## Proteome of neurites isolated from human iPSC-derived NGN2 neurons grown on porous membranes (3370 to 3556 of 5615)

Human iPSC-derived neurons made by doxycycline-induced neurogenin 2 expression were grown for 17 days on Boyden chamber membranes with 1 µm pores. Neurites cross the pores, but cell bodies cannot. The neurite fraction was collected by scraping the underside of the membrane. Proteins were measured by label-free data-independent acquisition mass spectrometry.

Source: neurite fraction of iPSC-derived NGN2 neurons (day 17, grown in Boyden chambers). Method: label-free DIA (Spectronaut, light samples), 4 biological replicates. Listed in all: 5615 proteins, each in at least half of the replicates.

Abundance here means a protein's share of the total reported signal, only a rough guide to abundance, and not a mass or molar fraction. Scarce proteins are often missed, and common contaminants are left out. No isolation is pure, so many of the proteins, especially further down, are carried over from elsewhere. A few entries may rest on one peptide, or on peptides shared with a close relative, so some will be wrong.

3370. CAPN5 (Calpain-5) | 25 ppm
3371. EIF3K (Eukaryotic translation initiation factor 3 subunit K) | 25 ppm, usual location: nucleus and cytoplasm
3372. PUS1 (Pseudouridylate synthase 1 homolog) | 25 ppm, usual location: mitochondrion and nucleus
3373. EIF4G3 (Eukaryotic translation initiation factor 4 gamma 3) | 25 ppm
3374. TPGS1 (Tubulin polyglutamylase complex subunit 1) | 25 ppm, usual location: cytoplasm and cytoskeleton
3375. GNB4 (Guanine nucleotide-binding protein subunit beta-4) | 25 ppm
3376. ANO6 (Anoctamin-6) | 25 ppm, usual location: cell membrane
3377. CAMKK2 (Calcium/calmodulin-dependent protein kinase kinase 2) | 25 ppm, usual location: nucleus and cytoplasm
3378. GFOD1 (Glucose-fructose oxidoreductase domain-containing protein 1) | 25 ppm, usual location: secreted
3379. LRP1B (Low-density lipoprotein receptor-related protein 1B) | 24 ppm, usual location: membrane
3380. MFGE8 (Lactadherin) | 24 ppm, usual location: membrane and secreted
3381. SPNS1 (Protein spinster homolog 1) | 24 ppm, usual location: lysosome and mitochondrion
3382. CEP170B (Centrosomal protein of 170 kDa protein B) | 24 ppm, usual location: cytoplasm and cytoskeleton
3383. FITM2 (Acyl-coenzyme A diphosphatase FITM2) | 24 ppm, usual location: endoplasmic reticulum
3384. LPCAT4 (Lysophospholipid acyltransferase LPCAT4) | 24 ppm, usual location: endoplasmic reticulum
3385. PCDH17 (Protocadherin-17) | 24 ppm, usual location: cell membrane
3386. DDX17 (Probable ATP-dependent RNA helicase DDX17) | 24 ppm, usual location: nucleus and nucleolus
3387. ECI2 (Enoyl-CoA delta isomerase 2) | 24 ppm, usual location: mitochondrion and peroxisome
3388. PLIN3 (Perilipin-3) | 24 ppm, usual location: lipid droplet and endosome membrane
3389. SHROOM2 (Protein Shroom2) | 24 ppm, usual location: apical cell membrane and cell junction
3390. ATG13 (Autophagy-related protein 13) | 24 ppm, usual location: cytoplasm and cytosol
3391. ABCB8 (Mitochondrial potassium channel ATP-binding subunit) | 24 ppm, usual location: mitochondrion
3392. SARDH (Sarcosine dehydrogenase, mitochondrial) | 24 ppm, usual location: mitochondrion
3393. RUFY1 (RUN and FYVE domain-containing protein 1) | 24 ppm, usual location: early endosome membrane
3394. DRG1 (Developmentally-regulated GTP-binding protein 1) | 24 ppm, usual location: nucleus and cytoplasm
3395. XXYLT1 (Xyloside xylosyltransferase 1) | 24 ppm, usual location: endoplasmic reticulum
3396. THOP1 (Thimet oligopeptidase) | 24 ppm, usual location: cytoplasm
3397. WASF3 (Actin-binding protein WASF3) | 24 ppm, usual location: cytoplasm and cytoskeleton
3398. SHANK1 (SH3 and multiple ankyrin repeat domains protein 1) | 24 ppm, usual location: cytoplasm and postsynaptic density
3399. DMWD (Dystrophia myotonica WD repeat-containing protein) | 24 ppm, usual location: cytoplasm and nucleus
3400. SLC35A4 (SLC35A4 upstream open reading frame protein) | 24 ppm, usual location: mitochondrion
3401. AVL9 (Late secretory pathway protein AVL9 homolog) | 24 ppm, usual location: recycling endosome and membrane
3402. ANKRD28 (Serine/threonine-protein phosphatase 6 regulatory ankyrin repeat subunit A) | 24 ppm, usual location: nucleus and nucleoplasm
3403. TUBGCP3 (Gamma-tubulin complex component 3) | 24 ppm, usual location: cytoplasm and cytoskeleton
3404. LRCH4 (Leucine-rich repeat and calponin homology domain-containing protein 4) | 24 ppm, usual location: cell membrane
3405. NLGN3 (Neuroligin-3) | 24 ppm, usual location: cell membrane and synapse
3406. NCOR1 (Nuclear receptor corepressor 1) | 24 ppm, detected in 3 of 4, usual location: nucleus
3407. MRS2 (Magnesium transporter MRS2 homolog, mitochondrial) | 24 ppm, usual location: mitochondrion
3408. G3BP1 (Ras GTPase-activating protein-binding protein 1) | 24 ppm, usual location: cytoplasm and cytosol
3409. STIM1 (Stromal interaction molecule 1) | 24 ppm, usual location: cell membrane and endoplasmic reticulum
3410. CLNS1A (Methylosome subunit pICln) | 24 ppm, usual location: cytoplasm and cytosol
3411. HARS2 (Histidine--tRNA ligase, mitochondrial) | 24 ppm, usual location: mitochondrion
3412. JAKMIP2 (Janus kinase and microtubule-interacting protein 2) | 24 ppm, usual location: Golgi
3413. C6orf136 (Uncharacterized protein C6orf136) | 24 ppm
3414. NBAS (NBAS subunit of NRZ tethering complex) | 24 ppm, usual location: cytoplasm and endoplasmic reticulum
3415. GAK (Cyclin-G-associated kinase) | 24 ppm, usual location: cytoplasm and perinuclear region
3416. RPL10 (Large ribosomal subunit protein uL16) | 24 ppm, usual location: cytoplasm
3417. ZNRF1 (E3 ubiquitin-protein ligase ZNRF1) | 24 ppm, usual location: endosome and lysosome
3418. RETSAT (All-trans-retinol 13,14-reductase) | 24 ppm, usual location: endoplasmic reticulum
3419. SERPINB1 (Leukocyte elastase inhibitor) | 24 ppm, usual location: secreted and cytoplasm
3420. ACADS (Short-chain specific acyl-CoA dehydrogenase, mitochondrial) | 24 ppm, usual location: mitochondrion
3421. MTREX (Exosome RNA helicase MTR4) | 24 ppm, usual location: nucleus and nucleoplasm
3422. ADAM12 (Disintegrin and metalloproteinase domain-containing protein 12) | 24 ppm, usual location: cell membrane and secreted
3423. ANKRD50 (Ankyrin repeat domain-containing protein 50) | 24 ppm, usual location: endosome
3424. KCTD7 (BTB/POZ domain-containing protein KCTD7) | 24 ppm, usual location: cell membrane and cytoplasm
3425. ROCK1 (Rho-associated protein kinase 1) | 24 ppm, usual location: cytoplasm and cytoskeleton
3426. PLS3 (Plastin-3) | 24 ppm, usual location: cytoplasm
3427. GBA2 (Non-lysosomal glucosylceramidase) | 24 ppm, usual location: endoplasmic reticulum and Golgi
3428. HEATR1 (HEAT repeat-containing protein 1) | 24 ppm, detected in 3 of 4, usual location: nucleus and nucleolus
3429. RPL18A (Large ribosomal subunit protein eL20) | 24 ppm, usual location: cytoplasm
3430. ADGRF4 (Adhesion G protein-coupled receptor F4) | 24 ppm, detected in 3 of 4, usual location: membrane
3431. WDR82 (WD repeat-containing protein 82) | 24 ppm, usual location: nucleus and chromosome
3432. HEATR5B (HEAT repeat-containing protein 5B) | 24 ppm, usual location: cytoplasm and perinuclear region
3433. SLC4A7 (Sodium bicarbonate cotransporter 3) | 24 ppm, usual location: basolateral cell membrane and apical cell membrane
3434. EIF2AK4 (eIF-2-alpha kinase GCN2) | 24 ppm, usual location: cytoplasm
3435. AKT1 (RAC-alpha serine/threonine-protein kinase) | 24 ppm, usual location: cytoplasm and nucleus
3436. MRPL12 (Large ribosomal subunit protein bL12m) | 24 ppm, usual location: mitochondrion
3437. Mgu (Uroporphyrinogen-III synthase) | 24 ppm, usual location: cytoplasm and cytosol
3438. ATG9A (Autophagy-related protein 9A) | 24 ppm, usual location: preautophagosomal structure membrane and cytoplasmic vesicle
3439. TSPAN4 (Tetraspanin-4) | 24 ppm, usual location: cell membrane
3440. KIAA1549 (UPF0606 protein KIAA1549) | 24 ppm, usual location: membrane and cell projection
3441. TXNDC9 (Thioredoxin domain-containing protein 9) | 24 ppm, usual location: cytoplasm and nucleus
3442. SNX17 (Sorting nexin-17) | 24 ppm, usual location: cytoplasm and early endosome
3443. EFNA5 (Ephrin-A5) | 24 ppm, usual location: cell membrane and membrane
3444. LMNB1 (Lamin-B1) | 24 ppm, usual location: nucleus
3445. ORMDL3 (ORM1-like protein 3) | 24 ppm, usual location: endoplasmic reticulum
3446. PCDHB2 (Protocadherin beta-2) | 24 ppm, usual location: cell membrane
3447. MGRN1 (E3 ubiquitin-protein ligase MGRN1) | 24 ppm, usual location: early endosome and cytoplasm
3448. LGI2 (Leucine-rich repeat LGI family member 2) | 24 ppm, usual location: secreted
3449. APBB1 (Amyloid beta precursor protein binding family B member 1) | 24 ppm, usual location: cell membrane and cytoplasm
3450. VPS50 (Syndetin) | 24 ppm, usual location: recycling endosome and membrane
3451. NKIRAS2 (NF-kappa-B inhibitor-interacting Ras-like protein 2) | 24 ppm, usual location: cytoplasm
3452. FERMT2 (Fermitin family homolog 2) | 24 ppm, usual location: cytoplasm and cell cortex
3453. DCUN1D3 (DCN1-like protein 3) | 24 ppm, usual location: cell membrane and cytoplasm
3454. SANBR (SANT and BTB domain regulator of class switch recombination) | 24 ppm, detected in 3 of 4
3455. RMC1 (Regulator of MON1-CCZ1 complex) | 24 ppm, usual location: lysosome and late endosome membrane
3456. RPAP3 (RNA polymerase II-associated protein 3) | 24 ppm
3457. RPRD1A (Regulation of nuclear pre-mRNA domain-containing protein 1A) | 24 ppm, detected in 2 of 4, usual location: nucleus
3458. DHRS11 (Dehydrogenase/reductase SDR family member 11) | 24 ppm, usual location: secreted
3459. FZD3 (Frizzled-3) | 23 ppm, usual location: membrane and cell membrane
3460. PLPPR2 (Phospholipid phosphatase-related protein type 2) | 23 ppm, detected in 3 of 4, usual location: membrane
3461. ILK (Scaffold protein ILK) | 23 ppm, usual location: cell junction and focal adhesion
3462. OSTF1 (Osteoclast-stimulating factor 1) | 23 ppm, usual location: cytoplasm
3463. H2AZ1/H2AZ2 (Histone H2A.Z) | 23 ppm, usual location: nucleus and chromosome
3464. PPP1R3E (Protein phosphatase 1 regulatory subunit 3E) | 23 ppm
3465. SLC6A8 (Sodium- and chloride-dependent creatine transporter 1) | 23 ppm, usual location: cell membrane and apical cell membrane
3466. CHGB (Secretogranin-1) | 23 ppm, usual location: secreted
3467. GPC4 (Glypican-4) | 23 ppm, detected in 3 of 4, usual location: cell membrane and secreted
3468. CHORDC1 (Cysteine and histidine-rich domain-containing protein 1) | 23 ppm
3469. LNPEP (Leucyl-cystinyl aminopeptidase) | 23 ppm, usual location: cell membrane and secreted
3470. ATG16L1 (Autophagy-related protein 16-1) | 23 ppm, usual location: cytoplasm and preautophagosomal structure membrane
3471. STK25 (Serine/threonine-protein kinase 25) | 23 ppm, usual location: cytoplasm and Golgi
3472. SLC29A1 (Equilibrative nucleoside transporter 1) | 23 ppm, usual location: basolateral cell membrane and apical cell membrane
3473. SERPINB6 (Serpin B6) | 23 ppm, detected in 3 of 4, usual location: cytoplasm
3474. TMEM222 (Transmembrane protein 222) | 23 ppm, usual location: membrane and cell projection
3475. NAT14 (Probable N-acetyltransferase 14) | 23 ppm, usual location: membrane
3476. ULK1 (Serine/threonine-protein kinase ULK1) | 23 ppm, usual location: cytoplasm and cytosol
3477. MRPS31 (Small ribosomal subunit protein mS31) | 23 ppm, usual location: mitochondrion
3478. CLSTN1 (Calsyntenin-1) | 23 ppm, detected in 3 of 4, usual location: postsynaptic cell membrane and endoplasmic reticulum
3479. PCDHGB7 (Protocadherin gamma-B7) | 23 ppm, usual location: cell membrane
3480. SLC39A14 (Metal cation symporter ZIP14) | 23 ppm, usual location: cell membrane and apical cell membrane
3481. BNIP1 (Vesicle transport protein SEC20) | 23 ppm, detected in 3 of 4, usual location: endoplasmic reticulum and mitochondrion
3482. HBS1L (HBS1-like protein) | 23 ppm, usual location: cytoplasm
3483. CDC37 (Hsp90 co-chaperone Cdc37) | 23 ppm, usual location: cytoplasm
3484. SYT3 (Synaptotagmin-3) | 23 ppm, usual location: cell membrane and cytoplasmic vesicle
3485. NISCH (Nischarin) | 23 ppm, usual location: cell membrane and cytoplasm
3486. ABL2 (Tyrosine-protein kinase ABL2) | 23 ppm, usual location: cytoplasm and cytoskeleton
3487. TRIM33 (E3 ubiquitin-protein ligase TRIM33) | 23 ppm, detected in 3 of 4, usual location: nucleus
3488. TXNRD2 (Thioredoxin reductase 2, mitochondrial) | 23 ppm, usual location: mitochondrion
3489. ADPGK (ADP-dependent glucokinase) | 23 ppm, usual location: secreted
3490. G3BP2 (Ras GTPase-activating protein-binding protein 2) | 23 ppm, usual location: cytoplasm and stress granule
3491. SNX5 (Sorting nexin-5) | 23 ppm, usual location: endosome and early endosome
3492. THRAP3 (Thyroid hormone receptor-associated protein 3) | 23 ppm, usual location: nucleus and nucleoplasm
3493. ALG10/ALG10B (Dol-P-Glc:Glc(2)Man(9)GlcNAc(2)-PP-Dol alpha-1,2-glucosyltransferase) | 23 ppm, usual location: endoplasmic reticulum
3494. XRCC5 (X-ray repair cross-complementing protein 5) | 23 ppm, usual location: nucleus and nucleolus
3495. ITM2B (Integral membrane protein 2B) | 23 ppm, usual location: Golgi and cell membrane
3496. PARS2 (Probable proline--tRNA ligase, mitochondrial) | 23 ppm, usual location: mitochondrion
3497. ATRN (Attractin) | 23 ppm, usual location: cell membrane and secreted
3498. SLC19A1 (Reduced folate transporter) | 23 ppm, detected in 3 of 4, usual location: cell membrane and apical cell membrane
3499. GATB (Glutamyl-tRNA(Gln) amidotransferase subunit B, mitochondrial) | 23 ppm, usual location: mitochondrion
3500. USE1 (Vesicle transport protein USE1) | 23 ppm, detected in 3 of 4, usual location: endoplasmic reticulum
3501. ARHGEF18 (Rho guanine nucleotide exchange factor 18) | 23 ppm, usual location: cytoplasm and cytoskeleton
3502. UTP11 (Probable U3 small nucleolar RNA-associated protein 11) | 23 ppm, usual location: nucleus and nucleolus
3503. DNAJC19 (Mitochondrial import inner membrane translocase subunit TIM14) | 23 ppm, usual location: mitochondrion
3504. SPOCK1 (Testican-1) | 23 ppm, detected in 3 of 4, usual location: secreted and extracellular space
3505. RAB39A (Ras-related protein Rab-39A) | 23 ppm, usual location: cell membrane and cytoplasmic vesicle
3506. MRAS (Ras-related protein M-Ras) | 23 ppm, usual location: cell membrane
3507. TMEM68 (DGAT1/2-independent enzyme synthesizing storage lipids) | 23 ppm, usual location: endoplasmic reticulum
3508. LIMA1 (LIM domain and actin-binding protein 1) | 23 ppm, usual location: cytoplasm and cell junction
3509. TXN2 (Thioredoxin, mitochondrial) | 23 ppm, usual location: mitochondrion
3510. PCP4 (Calmodulin regulator protein PCP4) | 23 ppm, detected in 3 of 4
3511. RPS20 (Small ribosomal subunit protein uS10) | 23 ppm, usual location: cytoplasm
3512. EEF1E1 (Eukaryotic translation elongation factor 1 epsilon-1) | 23 ppm, usual location: cytoplasm and cytosol
3513. AUP1 (Lipid droplet-regulating VLDL assembly factor AUP1) | 23 ppm, usual location: endoplasmic reticulum and lipid droplet
3514. ARFGEF3 (Brefeldin A-inhibited guanine nucleotide-exchange protein 3) | 23 ppm, usual location: cytoplasm and cytoplasmic vesicle
3515. ARHGAP23 (Rho GTPase-activating protein 23) | 23 ppm
3516. HOMER3 (Homer protein homolog 3) | 23 ppm, detected in 3 of 4, usual location: cytoplasm and postsynaptic density
3517. JPT1 (Jupiter microtubule associated homolog 1) | 23 ppm, usual location: nucleus and cytoplasm
3518. TTBK1 (Tau-tubulin kinase 1) | 23 ppm, usual location: cytoplasm
3519. SETDB1 (Histone-lysine N-methyltransferase SETDB1) | 23 ppm, detected in 3 of 4, usual location: nucleus and cytoplasm
3520. STAM2 (Signal transducing adapter molecule 2) | 23 ppm, detected in 3 of 4, usual location: cytoplasm and early endosome membrane
3521. NAA35 (N-alpha-acetyltransferase 35, NatC auxiliary subunit) | 23 ppm, usual location: cytoplasm
3522. ZNF324B (Zinc finger protein 324B) | 23 ppm, detected in 2 of 4, usual location: nucleus
3523. ARIH1 (E3 ubiquitin-protein ligase ARIH1) | 22 ppm, usual location: cytoplasm and nucleus
3524. BICD1 (Protein bicaudal D homolog 1) | 22 ppm, usual location: Golgi
3525. TMED9 (Transmembrane emp24 domain-containing protein 9) | 22 ppm, usual location: endoplasmic reticulum and Golgi
3526. CTNNBL1 (Beta-catenin-like protein 1) | 22 ppm, detected in 3 of 4, usual location: nucleus and cytoplasm
3527. TAOK3 (Serine/threonine-protein kinase TAO3) | 22 ppm, usual location: cytoplasm and cell membrane
3528. SRP19 (Signal recognition particle 19 kDa protein) | 22 ppm, usual location: cytoplasm and nucleus
3529. SCRN2 (Secernin-2) | 22 ppm
3530. TBC1D7 (TBC1 domain family member 7) | 22 ppm, usual location: lysosome and cytoplasmic vesicle
3531. HID1 (Protein HID1) | 22 ppm, usual location: cytoplasm and Golgi
3532. PPP1R3F (Protein phosphatase 1 regulatory subunit 3F) | 22 ppm, usual location: membrane
3533. LYSMD1 (LysM and putative peptidoglycan-binding domain-containing protein 1) | 22 ppm
3534. UBE2Q1 (Ubiquitin-conjugating enzyme E2 Q1) | 22 ppm, usual location: nucleus and cell projection
3535. CHMP1A (Charged multivesicular body protein 1a) | 22 ppm, usual location: cytoplasm and endosome membrane
3536. TOMM40L (Mitochondrial import receptor subunit TOM40B) | 22 ppm, usual location: mitochondrion
3537. RADIL (Ras-associating and dilute domain-containing protein) | 22 ppm
3538. UTRN (Utrophin) | 22 ppm, usual location: postsynaptic cell membrane and cytoplasm
3539. SCAMP1 (Secretory carrier-associated membrane protein 1) | 22 ppm, usual location: Golgi and recycling endosome membrane
3540. NSUN2 (RNA cytosine C(5)-methyltransferase NSUN2) | 22 ppm, usual location: nucleus and nucleolus
3541. ERC2 (ERC protein 2) | 22 ppm, usual location: cytoplasm and synapse
3542. ANAPC1 (Anaphase-promoting complex subunit 1) | 22 ppm
3543. GPR50 (Melatonin-related receptor) | 22 ppm, usual location: cell membrane and postsynaptic density
3544. PYCR3 (Pyrroline-5-carboxylate reductase 3) | 22 ppm, usual location: cytoplasm
3545. DENND2A (DENN domain-containing protein 2A) | 22 ppm, usual location: cytoplasm and cytoskeleton
3546. ELMO1 (Engulfment and cell motility protein 1) | 22 ppm, usual location: cytoplasm and cell membrane
3547. MAT2B (Methionine adenosyltransferase 2 subunit beta) | 22 ppm
3548. KLHL42 (Kelch-like protein 42) | 22 ppm, usual location: cytoplasm and cytoskeleton
3549. ATL2 (Atlastin-2) | 22 ppm, usual location: endoplasmic reticulum
3550. CRTC3 (CREB-regulated transcription coactivator 3) | 22 ppm, usual location: nucleus and cytoplasm
3551. EIF6 (Eukaryotic translation initiation factor 6) | 22 ppm, usual location: cytoplasm and nucleus
3552. ATP2B2 (Plasma membrane calcium-transporting ATPase 2) | 22 ppm, usual location: cell membrane and synapse
3553. TEX2 (Testis-expressed protein 2) | 22 ppm, usual location: endoplasmic reticulum and nucleus
3554. CNOT7 (CCR4-NOT transcription complex subunit 7) | 22 ppm, usual location: nucleus and cytoplasm
3555. ANO10 (Anoctamin-10) | 22 ppm, usual location: cell membrane
3556. SF3A1 (Splicing factor 3A subunit 1) | 22 ppm, detected in 3 of 4, usual location: nucleus